Title: Benzylamine

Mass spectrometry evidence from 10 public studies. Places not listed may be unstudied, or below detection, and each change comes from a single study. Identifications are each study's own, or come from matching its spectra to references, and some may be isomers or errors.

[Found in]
blood serum (Homo sapiens); 2 studies
blood plasma (Homo sapiens); 1 study
urine (Homo sapiens); 1 study
cord blood plasma (Homo sapiens); 1 study
IMR-90 cells (Homo sapiens); 1 study
pupa (Megachile rotundata); 1 study
liver (Mus musculus); 1 study
kidney (Mus musculus); 1 study
blood plasma (Mus musculus); 1 study

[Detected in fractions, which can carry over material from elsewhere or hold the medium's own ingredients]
cultured cells, culture medium (Escherichia coli); 1 study